## Candida albicans CCT8 CCT-theta

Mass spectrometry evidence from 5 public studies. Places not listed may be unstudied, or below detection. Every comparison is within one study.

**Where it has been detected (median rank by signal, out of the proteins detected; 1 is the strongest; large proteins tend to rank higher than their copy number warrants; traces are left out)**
  cultured cells | #540 of 3600 (3 studies, 370 to 640)
  bone marrow-derived macrophages (Mus musculus with Candida albicans) | #1600 of 9300 (1 study)

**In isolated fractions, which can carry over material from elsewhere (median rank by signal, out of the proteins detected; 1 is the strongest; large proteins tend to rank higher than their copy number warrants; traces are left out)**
  cultured cells, mitochondria | #340 of 2000 (1 study)